## Protein abundance in the anterior left brain hemisphere of wild-type mice [1-237 of 2611]

The anterior part of the left brain hemisphere was taken from wild-type mice that served as controls for a tauopathy model. Tissue proteins were digested and measured by label-free mass spectrometry. The tissue includes neurons, glia, white matter and blood vessels.

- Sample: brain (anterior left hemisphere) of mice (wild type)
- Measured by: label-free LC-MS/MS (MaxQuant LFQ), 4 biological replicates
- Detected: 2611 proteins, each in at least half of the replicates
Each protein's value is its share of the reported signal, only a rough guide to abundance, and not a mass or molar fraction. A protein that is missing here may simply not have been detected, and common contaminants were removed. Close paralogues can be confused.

Actg1 [P63260]: 3.3%; Tuba1a/Tuba3a [P68369]: 2.6%; Tubb4b [P68372]: 2.5%; Hbb-b1 [P02088]: 2.4%; Hba [P01942]: 1.4%; Gapdh [P16858]: 1.4%; Tuba1b [P05213]: 1.3%; Ppia [P17742]: 1.2%; Mbp [A0A498WGS3]: 1.2%; Dpysl2 [O08553]: 1.2%; Aldoa [P05064]: 1.1%; Tubb2a [Q7TMM9]: 1%; Mdh2 [P08249]: 0.96%; Atp5f1b [P56480]: 0.8%; H2bc4/H2bc18/H2bc9/… [Q6ZWY9]: 0.8%; Tuba4a [P68368]: 0.77%; Hspa8 [P63017]: 0.76%; Ckb [Q04447]: 0.72%; Tubb3 [Q9ERD7]: 0.71%; Plp1 [P60202]: 0.71%; Ywhaz [P63101]: 0.69%; Cox5a [P12787]: 0.63%; Atp5f1a [Q03265]: 0.58%; Mdh1 [P14152]: 0.55%.
Camk2a [P11798]: 0.55%; H2ac20/Hist2h2aa1 [Q64523]: 0.51%; Eno2 [P17183]: 0.48%; Gnb1 [P62874]: 0.48%; Tubb4a [Q9D6F9]: 0.48%; Pgam1 [Q9DBJ1]: 0.47%; Eno1 [P17182]: 0.46%; Stxbp1 [O08599]: 0.45%; Cltc [Q68FD5]: 0.45%; Tpi1 [P17751]: 0.44%; Ywhag [P61982]: 0.43%; Got2 [P05202]: 0.43%; Pgk1 [P09411]: 0.42%; Hsp90ab1 [P11499]: 0.42%; Pkm [P52480]: 0.41%; Atp1b1 [P14094]: 0.4%; Ywhae [P62259]: 0.39%; Uchl1 [Q9R0P9]: 0.38%; Cfl1 [P18760]: 0.37%; Syn2 [Q64332]: 0.35%; Aco2 [Q99KI0]: 0.35%; Mif [P34884]: 0.35%; Cycs [P62897]: 0.35%; Syn1 [O88935]: 0.35%.
H4c1 [P62806]: 0.34%; Tubb5 [P99024]: 0.34%; Prdx5 [P99029]: 0.33%; Actb [P60710]: 0.33%; Ldhb [P16125]: 0.33%; Gnao1 [P18872]: 0.31%; Atp6v1a [P50516]: 0.31%; Mtco2 [P00405]: 0.31%; Tubb6 [Q922F4]: 0.3%, found in 2 of 4; Glul [P15105]: 0.29%; Ckmt1 [P30275]: 0.29%; Cplx1 [P63040]: 0.29%; Gpi [P06745]: 0.28%; Gstp1/Gstp2 [P19157]: 0.28%; Slc25a4 [P48962]: 0.28%; Nefm [P08553]: 0.28%; Ywhab [Q9CQV8]: 0.28%; Aldoc [P05063]: 0.27%; Ywhah [P68510]: 0.27%; Pacsin1 [Q61644]: 0.26%; Dnm1 [A0A0J9YUN4]: 0.25%; Slc1a2 [P43006]: 0.25%; Ca2 [P00920]: 0.25%; Ina [P46660]: 0.24%.
Nefl [P08551]: 0.24%; Got1 [P05201]: 0.24%; Atp6v1b2 [P62814]: 0.23%; Vdac1 [Q60932]: 0.23%; Nefh [P19246]: 0.22%; Atp1a2 [Q6PIE5]: 0.22%; Alb [P07724]: 0.22%; Gstm1 [P10649]: 0.22%; Gdi1 [P50396]: 0.22%; Calm3/Calm2/Calm1 [P0DP28]: 0.21%; Syp [Q62277]: 0.21%; Eef1a1 [P10126]: 0.21%; Ppp3ca [P63328]: 0.2%; Sptan1 [P16546]: 0.2%; Sncb [Q91ZZ3]: 0.2%; Slc25a5 [P51881]: 0.19%; Pdhb [Q9D051]: 0.19%; Idh3a [Q9D6R2]: 0.19%; Snca [O55042]: 0.19%; Hspe1 [Q64433]: 0.19%; Fasn [P19096]: 0.19%; Sod2 [P09671]: 0.19%; Atp5pd [Q9DCX2]: 0.18%; Crmp1 [Q6P1J1]: 0.18%.
Hnrnpa2b1 [O88569]: 0.17%; Nsf [P46460]: 0.17%; Vsnl1 [P62761]: 0.17%; Atp6v0c [P63082]: 0.17%; Ppp2r1a [Q76MZ3]: 0.17%; Hsp90aa1 [P07901]: 0.17%; Cs [Q9CZU6]: 0.17%; Tnr [Q8BYI9]: 0.16%; Vdac2 [Q60930]: 0.16%; Septin7 [O55131]: 0.16%; Vamp2 [P63044]: 0.16%; Cnp [P16330]: 0.16%; Tppp [Q7TQD2]: 0.16%; H3-3a/H3-5/H3c1 [P84244]: 0.16%; Arhgdia [Q99PT1]: 0.16%; Syt1 [P46096]: 0.16%; Eef1a2 [P62631]: 0.16%; Glud1 [P26443]: 0.16%; Ldha [P06151]: 0.16%; Prdx2 [Q61171]: 0.15%; Snap25 [P60879]: 0.14%; Cox4i1 [P19783]: 0.14%; Uqcrc1 [Q9CZ13]: 0.14%; Atp1a3 [Q6PIC6]: 0.14%.
Septin5 [A0A338P769]: 0.14%; Atp6v1e1 [P50518]: 0.14%; Uqcrc2 [Q9DB77]: 0.14%; Ywhaq [P68254]: 0.14%; Pcf11 [G3X9Z4]: 0.14%, found in 3 of 4; Rab6a [P35279]: 0.14%; Ppme1 [Q8BVQ5]: 0.13%; Fscn1 [Q61553]: 0.13%; Ndufa4 [Q62425]: 0.13%; H2ac12/H2aj/H2ac15/… [Q8CGP6]: 0.13%; Hk1 [P17710]: 0.13%; Hspd1 [P63038]: 0.13%; Pcp4 [P63054]: 0.13%; Prdx6 [Q6GT24]: 0.13%; Ndrg2 [Q9QYG0]: 0.13%; Prdx1 [P35700]: 0.13%; Sh3gl2 [Q62420]: 0.13%; Hint1 [P70349]: 0.13%; Uqcrb [Q9D855]: 0.12%; Tpm3 [E9Q7Q3]: 0.12%; Atp5mf [P56135]: 0.12%; Slc25a3 [Q8VEM8]: 0.12%; Cse1l [Q9ERK4]: 0.12%; Prdx4 [O08807]: 0.12%.
Pura [P42669]: 0.12%; Atp5po [Q9DB20]: 0.12%; Nme1 [P15532]: 0.12%; Sod1 [P08228]: 0.12%; Pfn2 [Q9JJV2]: 0.12%; Qdpr [Q8BVI4]: 0.12%; Amph [Q7TQF7]: 0.12%; Camk2b [Q5SVJ0]: 0.12%; Psmd11 [Q8BG32]: 0.12%; Mtatp8 [P03930]: 0.11%; Sh3bgrl3 [Q91VW3]: 0.11%; Ap2b1 [Q9DBG3]: 0.11%; Hnrnpk [P61979]: 0.11%; Acot7 [Q91V12]: 0.11%; Atp6v1h [Q8BVE3]: 0.1%; Ran [P62827]: 0.1%; Atp6v1g2 [Q9WTT4]: 0.1%; Pcmt1 [P23506]: 0.1%; C1qa [P98086]: 0.1%, found in 3 of 4; Sdha [Q8K2B3]: 0.1%; Ak1 [Q9R0Y5]: 0.1%; S100b [P50114]: 0.1%; Atp5f1c [Q91VR2]: 0.099%; Abat [P61922]: 0.099%.
Cox6b1 [P56391]: 0.098%; Atp5mg [Q9CPQ8]: 0.098%; Dld [O08749]: 0.098%; Nme2 [Q01768]: 0.097%; Napb [P28663]: 0.097%; Arf1 [P84078]: 0.097%; Capza2 [P47754]: 0.097%; Ndufa10 [Q99LC3]: 0.096%; Thy1 [P01831]: 0.096%; Otub1 [Q7TQI3]: 0.096%; Fh [P97807]: 0.096%; Map6 [Q7TSJ2]: 0.095%; Acat1 [Q8QZT1]: 0.095%; Add1 [Q9QYC0]: 0.095%; Syngr1 [O55100]: 0.094%; Dynll2 [Q9D0M5]: 0.094%; Hnrnpa3 [Q8BG05]: 0.093%; Vdac3 [Q60931]: 0.092%; Pygb [Q8CI94]: 0.092%; Clta [B1AWD9]: 0.091%; Slc1a3 [P56564]: 0.091%; Atp1a1 [Q8VDN2]: 0.09%; Ndufa8 [Q9DCJ5]: 0.09%; Tkt [P40142]: 0.09%.
Cox6c [Q9CPQ1]: 0.09%; Dbi [P31786]: 0.089%; Actn1 [A1BN54]: 0.089%; Rplp1 [P47955]: 0.088%; Dlat [Q8BMF4]: 0.088%; Bin1 [O08539]: 0.088%; Cap1 [P40124]: 0.088%; Dlst [Q9D2G2]: 0.088%; Hspa4 [Q61316]: 0.087%; Uba1 [Q02053]: 0.087%; Ap2m1 [P84091]: 0.086%; Ap2a1 [P17426]: 0.085%; Pdha1 [P35486]: 0.084%; Pfn1 [P62962]: 0.084%; Dstn [Q9R0P5]: 0.083%; Pfkm [P47857]: 0.083%; Wdr1 [O88342]: 0.083%; Sirt2 [Q8VDQ8]: 0.083%; Sptbn1 [Q62261]: 0.081%; Atp6v0a1 [Q9Z1G4]: 0.081%; Cyc1 [Q9D0M3]: 0.081%; Prkar2b [P31324]: 0.08%; Oxct1 [Q9D0K2]: 0.08%; Map1a [Q9QYR6]: 0.08%.
Actr1b [Q8R5C5]: 0.08%; Atp5pb [Q9CQQ7]: 0.08%; Coro1a [O89053]: 0.079%; Hspa9 [P38647]: 0.079%; Septin3 [A0A571BE69]: 0.078%; Atp6v0d1 [P51863]: 0.076%; Nptn [P97300]: 0.076%; Atp1b2 [P14231]: 0.076%; Arpc4 [P59999]: 0.075%; Slc25a12 [Q8BH59]: 0.075%; Mapk1 [P63085]: 0.075%; Ddah1 [Q9CWS0]: 0.074%; Cryab [P23927]: 0.074%; Pebp1 [P70296]: 0.074%; Idh3g [P70404]: 0.073%; Pdia3 [P27773]: 0.073%; Septin6 [Q9R1T4]: 0.073%; Ndufb10 [Q9DCS9]: 0.073%; Snap91 [Q61548]: 0.073%; Gda [Q9R111]: 0.072%; Myl6 [Q60605]: 0.072%.

Cytoskeletal proteins, glycolytic and mitochondrial enzymes, and synaptic proteins such as synapsins, syntaxin-binding protein 1 and CaMKII alpha rank high, alongside the myelin proteins MBP and PLP1. Hemoglobin chains come from blood retained in the tissue.